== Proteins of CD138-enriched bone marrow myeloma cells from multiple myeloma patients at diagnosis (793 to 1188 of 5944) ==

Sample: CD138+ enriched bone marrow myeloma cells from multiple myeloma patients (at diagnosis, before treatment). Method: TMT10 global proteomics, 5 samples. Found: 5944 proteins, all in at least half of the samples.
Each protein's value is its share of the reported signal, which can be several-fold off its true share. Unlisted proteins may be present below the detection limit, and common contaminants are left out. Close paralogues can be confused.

symbol	protein	share (%)
MCM2	DNA replication licensing factor MCM2	0.032
PAPSS2	Bifunctional 3'-phosphoadenosine 5'-phosphosulfate synthase 2	0.032
INPP5D/CLNK	Phosphatidylinositol 3,4,5-trisphosphate 5-phosphatase 1	0.032
NSFL1C	NSFL1 cofactor p47	0.032
SUPT6H	Transcription elongation factor SPT6	0.032
SEPTIN7	Septin-7	0.032
MOGS	Mannosyl-oligosaccharide glucosidase	0.032
EIF4G2	Eukaryotic translation initiation factor 4 gamma 2	0.032
VPS4B	Vacuolar protein sorting-associated protein 4B	0.032
ANKRD44	Serine/threonine-protein phosphatase 6 regulatory ankyrin repeat subunit B	0.032
EIF5A/EIF5A2/EIF5AL1	Eukaryotic translation initiation factor 5A-1	0.032
GRIPAP1	GRIP1-associated protein 1	0.032
PLAA	Phospholipase A-2-activating protein	0.032
PLIN3	Perilipin-3	0.032
LETM1	Mitochondrial proton/calcium exchanger protein	0.032
BIN2	Bridging integrator 2	0.032
MSH2	DNA mismatch repair protein Msh2	0.032
RPL22	Large ribosomal subunit protein eL22	0.032
HIBCH	3-hydroxyisobutyryl-CoA hydrolase, mitochondrial	0.032
ARPC1B	Actin-related protein 2/3 complex subunit 1B	0.032
FNDC3A	Fibronectin type-III domain-containing protein 3A	0.032
ROCK2	Rho-associated protein kinase 2	0.032
GLS	Glutaminase kidney isoform, mitochondrial	0.032
RPL9	Large ribosomal subunit protein uL6	0.032
DSTN	Destrin	0.031
UBE2V1	Ubiquitin-conjugating enzyme E2 variant 1	0.031
CTTN	Src substrate cortactin	0.031
RPS12	Small ribosomal subunit protein eS12	0.031
SACM1L	Phosphatidylinositol-3-phosphatase SAC1	0.031
MRE11	Double-strand break repair protein MRE11	0.031
ABCF1	ATP-binding cassette sub-family F member 1	0.031
MYO5A	Unconventional myosin-Va	0.031
SLC25A20	Mitochondrial carnitine/acylcarnitine carrier protein	0.031
PDCD11	Protein RRP5 homolog	0.031
SDF2L1	Stromal cell-derived factor 2-like protein 1	0.031
ETF1	Eukaryotic peptide chain release factor subunit 1	0.031
ST6GAL1	Beta-galactoside alpha-2,6-sialyltransferase 1	0.031
PSMB2	Proteasome subunit beta type-2	0.031
RECQL	ATP-dependent DNA helicase Q1	0.031
DDX54	ATP-dependent RNA helicase DDX54	0.031
NAMPT	Nicotinamide phosphoribosyltransferase	0.031
STK4	Serine/threonine-protein kinase 4	0.031
ARHGAP1	Rho GTPase-activating protein 1	0.031
GORASP2	Golgi reassembly-stacking protein 2	0.031
SSBP1	Single-stranded DNA-binding protein, mitochondrial	0.031
AHCTF1	Protein ELYS	0.031
APOL2	Apolipoprotein L2	0.031
MX1/MX2	Interferon-induced GTP-binding protein Mx1	0.031
MOB4	MOB-like protein phocein	0.031
KLC1	Kinesin light chain 1	0.031
SMARCD2/SMARCD3	SWI/SNF-related matrix-associated actin-dependent regulator of chromatin subfamily D member 2	0.031
SEC24A	Protein transport protein Sec24A	0.03
DHX15	ATP-dependent RNA helicase DHX15	0.03
RCC2	Protein RCC2	0.03
ARHGAP45	Rho GTPase-activating protein 45	0.03
CSTF2	Cleavage stimulation factor subunit 2	0.03
DKC1	H/ACA ribonucleoprotein complex subunit DKC1	0.03
GMPPA	Mannose-1-phosphate guanylyltransferase regulatory subunit alpha	0.03
TKFC	Triokinase/FMN cyclase	0.03
HAGH	Hydroxyacylglutathione hydrolase, mitochondrial	0.03
LBR	Delta(14)-sterol reductase LBR	0.03
GTF2F2	General transcription factor IIF subunit 2	0.03
H4C1	Histone H4	0.03
PITPNB	Phosphatidylinositol transfer protein beta isoform	0.03
RPLP2	Large ribosomal subunit protein P2	0.03
SMC4	Structural maintenance of chromosomes protein 4	0.03
APRT	Adenine phosphoribosyltransferase	0.03
FAM114A2/MSTO1	Protein FAM114A2	0.03
XRN2	5'-3' exoribonuclease 2	0.03
CDK11B	Cyclin-dependent kinase 11B	0.03
RAD23B	UV excision repair protein RAD23 homolog B	0.03
PARP9	Protein mono-ADP-ribosyltransferase PARP9	0.03
FLOT1	Flotillin-1	0.03
ATP5IF1	ATPase inhibitor, mitochondrial	0.03
RPL18	Large ribosomal subunit protein eL18	0.03
CAVIN2	Caveolae-associated protein 2	0.03
USP15	Ubiquitin carboxyl-terminal hydrolase 15	0.03
GRHPR	Glyoxylate reductase/hydroxypyruvate reductase	0.03
CNN2	Calponin-2	0.03
HSD17B11	Estradiol 17-beta-dehydrogenase 11	0.03
PRCP	Lysosomal Pro-X carboxypeptidase	0.03
SEPTIN2	Septin-2	0.03
TNS3	Tensin-3	0.03
CHID1	Chitinase domain-containing protein 1	0.03
SUCLA2	Succinate--CoA ligase [ADP-forming] subunit beta, mitochondrial	0.03
STRAP	Serine-threonine kinase receptor-associated protein	0.03
MYBBP1A	Myb-binding protein 1A	0.03
SCP2	Sterol carrier protein 2	0.03
PPP3CA	Protein phosphatase 3 catalytic subunit alpha	0.029
TSG101	Tumor susceptibility gene 101 protein	0.029
DTX3L	E3 ubiquitin-protein ligase DTX3L	0.029
YLPM1	YLP motif-containing protein 1	0.029
SSRP1	FACT complex subunit SSRP1	0.029
EML2	Echinoderm microtubule-associated protein-like 2	0.029
OLA1	Obg-like ATPase 1	0.029
NIPBL	Nipped-B-like protein	0.029
CCDC47	PAT complex subunit CCDC47	0.029
ITPR2	Inositol 1,4,5-trisphosphate-gated calcium channel ITPR2	0.029
MTREX	Exosome RNA helicase MTR4	0.029
API5	Apoptosis inhibitor 5	0.029
DNAJC13	DnaJ homolog subfamily C member 13	0.029
LIG3	DNA ligase 3	0.029
PNP	Purine nucleoside phosphorylase	0.029
GIGYF2	GRB10-interacting GYF protein 2	0.029
RPS15	Small ribosomal subunit protein uS19	0.029
EPS15	Epidermal growth factor receptor substrate 15	0.029
PAPSS1	Bifunctional 3'-phosphoadenosine 5'-phosphosulfate synthase 1	0.029
SH3GLB2	Endophilin-B2	0.029
RPL31	Large ribosomal subunit protein eL31	0.029
STING1	Stimulator of interferon genes protein	0.029
ALDH16A1	Aldehyde dehydrogenase family 16 member A1	0.029
IK	Protein Red	0.029
EFHD2/EFHD1	EF-hand domain-containing protein D2	0.029
IPO7	Importin-7	0.029
CUL4B	Cullin-4B	0.029
EIF5	Eukaryotic translation initiation factor 5	0.029
MAT2A/MAT1A	S-adenosylmethionine synthase isoform type-2	0.029
GSR	Glutathione reductase, mitochondrial	0.028
FLII	Protein flightless-1 homolog	0.028
MAN2A1/MAN2A2	Alpha-mannosidase 2	0.028
IRF4	Interferon regulatory factor 4	0.028
TOR1AIP1	Torsin-1A-interacting protein 1	0.028
SNRPA1	U2 small nuclear ribonucleoprotein A'	0.028
CD44	CD44 antigen	0.028
PCCB	Propionyl-CoA carboxylase beta chain, mitochondrial	0.028
DPYD	Dihydropyrimidine dehydrogenase [NADP(+)]	0.028
UBA2	SUMO-activating enzyme subunit 2	0.028
NOP2	28S rRNA (cytosine(4447)-C(5))-methyltransferase	0.028
FARSA	Phenylalanine--tRNA ligase alpha subunit	0.028
PRDX4	Peroxiredoxin-4	0.028
PRPF40A	Pre-mRNA-processing factor 40 homolog A	0.028
SRP9	Signal recognition particle 9 kDa protein	0.028
EPB41	Protein 4.1	0.028
RPS5	Small ribosomal subunit protein uS7	0.028
MAGOHB	Protein mago nashi homolog 2	0.028
TBCA	Tubulin-specific chaperone A	0.028
HADH	Hydroxyacyl-coenzyme A dehydrogenase, mitochondrial	0.028
EIF4H	Eukaryotic translation initiation factor 4H	0.028
LRRC59	Leucine-rich repeat-containing protein 59	0.028
UBE2O	(E3-independent) E2 ubiquitin-conjugating enzyme	0.028
FDXR	NADPH:adrenodoxin oxidoreductase, mitochondrial	0.028
PCMT1	Protein-L-isoaspartate(D-aspartate) O-methyltransferase	0.028
RPS20	Small ribosomal subunit protein uS10	0.028
TBCE	Tubulin-specific chaperone E	0.028
PMPCB	Mitochondrial-processing peptidase subunit beta	0.028
CNP	2',3'-cyclic-nucleotide 3'-phosphodiesterase	0.028
MCM7	DNA replication licensing factor MCM7	0.028
GCC2	GRIP and coiled-coil domain-containing protein 2	0.028
SEC23A	Protein transport protein Sec23A	0.028
UQCRC1	Cytochrome b-c1 complex subunit 1, mitochondrial	0.028
CALU	Calumenin	0.028
ITGB1	Integrin beta-1	0.028
WNK1	Serine/threonine-protein kinase WNK1	0.028
LIMS1/LIMS2	LIM and senescent cell antigen-like-containing domain protein 1	0.028
PRPF3	U4/U6 small nuclear ribonucleoprotein Prp3	0.028
DEF6/DNAI7	Differentially expressed in FDCP 6 homolog	0.028
VPS29	Vacuolar protein sorting-associated protein 29	0.028
ADA	Adenosine deaminase	0.027
DNMT1	DNA (cytosine-5)-methyltransferase 1	0.027
GPS1	COP9 signalosome complex subunit 1	0.027
HBD	Hemoglobin subunit delta	0.027
RRP12	RRP12-like protein	0.027
MAN2B1	Lysosomal alpha-mannosidase	0.027
BLVRB	Flavin reductase (NADPH)	0.027
UQCRFS1/UQCRFS1P1	Cytochrome b-c1 complex subunit Rieske, mitochondrial	0.027
UCHL5	Ubiquitin carboxyl-terminal hydrolase isozyme L5	0.027
ARID1A	AT-rich interactive domain-containing protein 1A	0.027
RDX	Radixin	0.027
CYFIP1	Cytoplasmic FMR1-interacting protein 1	0.027
NCOA5	Nuclear receptor coactivator 5	0.027
ACADS	Short-chain specific acyl-CoA dehydrogenase, mitochondrial	0.027
VAPB	Vesicle-associated membrane protein-associated protein B/C	0.027
GOLGA4	Golgin subfamily A member 4	0.027
SART1	U4/U6.U5 tri-snRNP-associated protein 1	0.027
NOMO2/NOMO3	BOS complex subunit NOMO2	0.027
TRMT10C	tRNA methyltransferase 10 homolog C	0.027
WDR33	pre-mRNA 3' end processing protein WDR33	0.027
RAP1B/RAP1BL	Ras-related protein Rap-1b	0.027
ATP5PO	ATP synthase peripheral stalk subunit OSCP, mitochondrial	0.027
FKBP2	Peptidyl-prolyl cis-trans isomerase FKBP2	0.027
CD47	Leukocyte surface antigen CD47	0.027
TFRC/TFR2	Transferrin receptor protein 1	0.027
AP1G1	AP-1 complex subunit gamma-1	0.027
SKIC2	Superkiller complex protein 2	0.027
DDX19A/DDX19B	ATP-dependent RNA helicase DDX19A	0.027
MECP2	Methyl-CpG-binding protein 2	0.027
CARMIL1	F-actin-uncapping protein LRRC16A	0.027
GOT2	Aspartate aminotransferase, mitochondrial	0.027
NCF2/ZKSCAN8	Neutrophil cytosol factor 2	0.027
SF1	Splicing factor 1	0.027
SF3A3	Splicing factor 3A subunit 3	0.027
CMAS	N-acylneuraminate cytidylyltransferase	0.027
DDX23	Probable ATP-dependent RNA helicase DDX23	0.027
ACSF3	Malonate--CoA ligase ACSF3, mitochondrial	0.027
ARHGDIA	Rho GDP-dissociation inhibitor 1	0.027
SLC25A13	Electrogenic aspartate/glutamate antiporter SLC25A13, mitochondrial	0.027
ETFDH	Electron transfer flavoprotein-ubiquinone oxidoreductase, mitochondrial	0.027
PSMD8	26S proteasome non-ATPase regulatory subunit 8	0.027
HSPA6/HSPA7	Heat shock 70 kDa protein 6	0.027
RB1	Retinoblastoma-associated protein	0.027
PCM1	Pericentriolar material 1 protein	0.027
SLK	STE20-like serine/threonine-protein kinase	0.027
SYNCRIP	Heterogeneous nuclear ribonucleoprotein Q	0.027
CUL3	Cullin-3	0.027
ATP5PD	ATP synthase peripheral stalk subunit d, mitochondrial	0.027
CDC5L	Cell division cycle 5-like protein	0.026
EHD1	EH domain-containing protein 1	0.026
PMM2	Phosphomannomutase 2	0.026
ARHGAP4	Rho GTPase-activating protein 4	0.026
GSTM2	Glutathione S-transferase Mu 2	0.026
RABGGTA	Geranylgeranyl transferase type-2 subunit alpha	0.026
PPM1A	Protein phosphatase 1A	0.026
DBT	Lipoamide acyltransferase component of branched-chain alpha-keto acid dehydrogenase complex, mitochondrial	0.026
AKR1B1	Aldo-keto reductase family 1 member B1	0.026
COG3	Conserved oligomeric Golgi complex subunit 3	0.026
RAB3GAP1	Rab3 GTPase-activating protein catalytic subunit	0.026
SAFB2	Scaffold attachment factor B2	0.026
AP3D1	AP-3 complex subunit delta-1	0.026
SRSF2	Serine/arginine-rich splicing factor 2	0.026
PLEK	Pleckstrin	0.026
LARP7	La-related protein 7	0.026
SRSF7	Serine/arginine-rich splicing factor 7	0.026
EIF3E	Eukaryotic translation initiation factor 3 subunit E	0.026
SKIC8	Superkiller complex protein 8	0.026
RAP1GDS1	Rap1 GTPase-GDP dissociation stimulator 1	0.026
ACOT1/ACOT2	Acyl-coenzyme A thioesterase 1	0.026
RPA1	Replication protein A 70 kDa DNA-binding subunit	0.026
GBE1	1,4-alpha-glucan-branching enzyme	0.026
RAB7A	Ras-related protein Rab-7a	0.026
STIM1	Stromal interaction molecule 1	0.026
CASP1	Caspase-1	0.026
PPM1G	Protein phosphatase 1G	0.026
RCSD1	CapZ-interacting protein	0.026
PALM2AKAP2	PALM2-AKAP2 fusion protein	0.026
HTATSF1	17S U2 SnRNP complex component HTATSF1	0.026
ACTR1A	Alpha-centractin	0.026
PDHX	Pyruvate dehydrogenase protein X component, mitochondrial	0.026
MYOF	Myoferlin	0.026
MCCC1	Methylcrotonoyl-CoA carboxylase subunit alpha, mitochondrial	0.026
BOD1L1/BOD1	Biorientation of chromosomes in cell division protein 1-like 1	0.026
RPS8	Small ribosomal subunit protein eS8	0.026
TPD52L2	Tumor protein D54	0.026
SEC61A1/SEC61A2	Protein transport protein Sec61 subunit alpha isoform 1	0.026
DDX24	ATP-dependent RNA helicase DDX24	0.026
PRMT5	Protein arginine N-methyltransferase 5	0.026
NIBAN1/RAPGEFL1	Protein Niban 1	0.026
PPA2	Inorganic pyrophosphatase 2, mitochondrial	0.026
OXR1	Oxidation resistance protein 1	0.026
YWHAQ	14-3-3 protein theta	0.026
ZRANB2	Zinc finger Ran-binding domain-containing protein 2	0.025
ZFR/ZFR2	Zinc finger RNA-binding protein	0.025
MMUT	Methylmalonyl-CoA mutase, mitochondrial	0.025
ACTL6A/ACTL6B	Actin-like protein 6A	0.025
XPNPEP1	Xaa-Pro aminopeptidase 1	0.025
GM2A	Ganglioside GM2 activator	0.025
ZZEF1	Zinc finger ZZ-type and EF-hand domain-containing protein 1	0.025
DDX42	ATP-dependent RNA helicase DDX42	0.025
RAD23A	UV excision repair protein RAD23 homolog A	0.025
MRPL11	Large ribosomal subunit protein uL11m	0.025
ATXN10	Ataxin-10	0.025
MCCC2	Methylcrotonoyl-CoA carboxylase beta chain, mitochondrial	0.025
DNAJC8	DnaJ homolog subfamily C member 8	0.025
TBXAS1	Thromboxane-A synthase	0.025
SEPTIN9	Septin-9	0.025
NDUFS2	NADH dehydrogenase [ubiquinone] iron-sulfur protein 2, mitochondrial	0.025
NPLOC4	Nuclear protein localization protein 4 homolog	0.025
GFM1	Elongation factor G, mitochondrial	0.025
NUTF2	Nuclear transport factor 2	0.025
HLA-A	HLA class I histocompatibility antigen, A alpha chain	0.025
SFXN1	Sideroflexin-1	0.025
DYNC1LI1	Cytoplasmic dynein 1 light intermediate chain 1	0.025
PTPN23	Tyrosine-protein phosphatase non-receptor type 23	0.025
PEX19/DCAF8/DCAF8L1/…	Peroxisomal biogenesis factor 19	0.025
RNPEP	Aminopeptidase B	0.025
MSH6	DNA mismatch repair protein Msh6	0.025
PCNP	PEST proteolytic signal-containing nuclear protein	0.025
ELANE	Neutrophil elastase	0.025
LTBP1	Latent-transforming growth factor beta-binding protein 1	0.025
RO60	RNA-binding protein RO60	0.025
TGOLN2	Trans-Golgi network integral membrane protein 2	0.025
RPS24	Small ribosomal subunit protein eS24	0.025
CDC42/RHOJ	Cell division control protein 42 homolog	0.025
OGA	Protein O-GlcNAcase	0.025
RPS25	Small ribosomal subunit protein eS25	0.025
AP2B1	AP-2 complex subunit beta	0.025
PSMD5	26S proteasome non-ATPase regulatory subunit 5	0.025
ARGLU1	Arginine and glutamate-rich protein 1	0.024
PMVK	Phosphomevalonate kinase	0.024
OXSM	3-oxoacyl-[acyl-carrier-protein] synthase, mitochondrial	0.024
DNAJC7	DnaJ homolog subfamily C member 7	0.024
PDAP1	28 kDa heat- and acid-stable phosphoprotein	0.024
NFXL1	NF-X1-type zinc finger protein NFXL1	0.024
EIF3I	Eukaryotic translation initiation factor 3 subunit I	0.024
PARVB	Beta-parvin	0.024
PM20D2	Xaa-Arg dipeptidase	0.024
NDUFA10	NADH dehydrogenase [ubiquinone] 1 alpha subcomplex subunit 10, mitochondrial	0.024
CNPY2	Protein canopy homolog 2	0.024
COPS2	COP9 signalosome complex subunit 2	0.024
SEC22B	Vesicle-trafficking protein SEC22b	0.024
RPS10/RPS10P5	Small ribosomal subunit protein eS10	0.024
CPNE1	Copine-1	0.024
ENSA	Alpha-endosulfine	0.024
DDX18	ATP-dependent RNA helicase DDX18	0.024
SKIC3	Superkiller complex protein 3	0.024
RANGAP1	Ran GTPase-activating protein 1	0.024
TAP2	Antigen peptide transporter 2	0.024
NFKB1	Nuclear factor NF-kappa-B p105 subunit	0.024
PARP14	Protein mono-ADP-ribosyltransferase PARP14	0.024
FHL1	Four and a half LIM domains protein 1	0.024
ELOB	Elongin-B	0.024
TXNRD1	Thioredoxin reductase 1, cytoplasmic	0.024
RRP1B	Ribosomal RNA processing protein 1 homolog B	0.024
GOLGA2	Golgin subfamily A member 2	0.024
RTRAF	RNA transcription, translation and transport factor protein	0.024
ARPC5L	Actin-related protein 2/3 complex subunit 5-like protein	0.024
CTSZ	Cathepsin Z	0.024
NUP88	Nuclear pore complex protein Nup88	0.024
G3BP2	Ras GTPase-activating protein-binding protein 2	0.024
HBG1/HBE1	Hemoglobin subunit gamma-1	0.024
PAAF1	Proteasomal ATPase-associated factor 1	0.024
SUGT1	Protein SGT1 homolog	0.024
RPL19	Large ribosomal subunit protein eL19	0.024
NDUFA2	NADH dehydrogenase [ubiquinone] 1 alpha subcomplex subunit 2	0.024
RPL35	Large ribosomal subunit protein uL29	0.024
NSUN2	RNA cytosine C(5)-methyltransferase NSUN2	0.024
EIF3J	Eukaryotic translation initiation factor 3 subunit J	0.024
PPCS	Phosphopantothenate--cysteine ligase	0.024
SSR1	Translocon-associated protein subunit alpha	0.024
ITGA2B	Integrin alpha-IIb	0.024
RBM25	RNA-binding protein 25	0.024
SUPT5H	Transcription elongation factor SPT5	0.024
ERGIC3	Endoplasmic reticulum-Golgi intermediate compartment protein 3	0.024
PBRM1	Protein polybromo-1	0.024
ALDH2	Aldehyde dehydrogenase, mitochondrial	0.023
RAB14	Ras-related protein Rab-14	0.023
MYH10/CCDC170	Myosin-10	0.023
TMX3	Protein disulfide-isomerase TMX3	0.023
IFIT5	Interferon-induced protein with tetratricopeptide repeats 5	0.023
NDUFV3	NADH dehydrogenase [ubiquinone] flavoprotein 3, mitochondrial	0.023
DHRS4/DHRS4L1	Dehydrogenase/reductase SDR family member 4	0.023
CCDC90B	Coiled-coil domain-containing protein 90B, mitochondrial	0.023
PFKM	ATP-dependent 6-phosphofructokinase, muscle type	0.023
BASP1	Brain acid soluble protein 1	0.023
ZC3H15	Zinc finger CCCH domain-containing protein 15	0.023
RBM15	RNA-binding protein 15	0.023
NUDCD1	NudC domain-containing protein 1	0.023
ATM	Serine-protein kinase ATM	0.023
XPO5	Exportin-5	0.023
SNRPA	U1 small nuclear ribonucleoprotein A	0.023
CPT1A	Carnitine O-palmitoyltransferase 1, liver isoform	0.023
HSD17B8	(3R)-3-hydroxyacyl-CoA dehydrogenase	0.023
EIF6	Eukaryotic translation initiation factor 6	0.023
SERPINB9	Serpin B9	0.023
SNRPF	Small nuclear ribonucleoprotein F	0.023
GSS	Glutathione synthetase	0.023
GNAI3	Guanine nucleotide-binding protein G(i) subunit alpha-3	0.023
TECR	Very-long-chain enoyl-CoA reductase	0.023
SNU13	NHP2-like protein 1	0.023
COX4I1	Cytochrome c oxidase subunit 4 isoform 1, mitochondrial	0.023
IDUA	Alpha-L-iduronidase	0.023
AP2M1	AP-2 complex subunit mu	0.023
GEMIN5	Gem-associated protein 5	0.023
H2AZ2/H2AZ1	Histone H2A.V	0.023
ADD1	Alpha-adducin	0.023
RCN1	Reticulocalbin-1	0.023
RBM28	RNA-binding protein 28	0.023
WAS	Actin nucleation-promoting factor WAS	0.023
PPOX	Protoporphyrinogen oxidase	0.023
AGK	Acylglycerol kinase, mitochondrial	0.023
KIF2A	Kinesin-like protein KIF2A	0.023
STK10	Serine/threonine-protein kinase 10	0.023
ERC1	ELKS/Rab6-interacting/CAST family member 1	0.023
GOLPH3	Golgi phosphoprotein 3	0.023
CHAMP1	Chromosome alignment-maintaining phosphoprotein 1	0.023
SLIRP	SRA stem-loop-interacting RNA-binding protein, mitochondrial	0.023
GRB2	Growth factor receptor-bound protein 2	0.023
ALDH1B1	Aldehyde dehydrogenase X, mitochondrial	0.023
TXNL1	Thioredoxin-like protein 1	0.023
DAP	Death-associated protein 1	0.023
HMBS	Porphobilinogen deaminase	0.023
RPL27A	Large ribosomal subunit protein uL15	0.023
DIS3L2	DIS3-like exonuclease 2	0.023
LSM14A	Protein LSM14 homolog A	0.023
GNAS	Guanine nucleotide-binding protein G(s) subunit alpha isoforms short	0.023
IMPA1	Inositol monophosphatase 1	0.023
PRKACB	cAMP-dependent protein kinase catalytic subunit beta	0.023
GDI1	Rab GDP dissociation inhibitor alpha	0.023
ATP6V1A	V-type proton ATPase catalytic subunit A	0.023
BPI	Bactericidal permeability-increasing protein	0.023
CUL2	Cullin-2	0.023
POR	NADPH--cytochrome P450 reductase	0.023
ST13/ST13P5/ST13P4	Hsc70-interacting protein	0.023
CUL1/NFKBID	Cullin-1	0.023
OPTN	Optineurin	0.023
CALD1	Caldesmon	0.023
ACSL3	Fatty acid CoA ligase Acsl3	0.023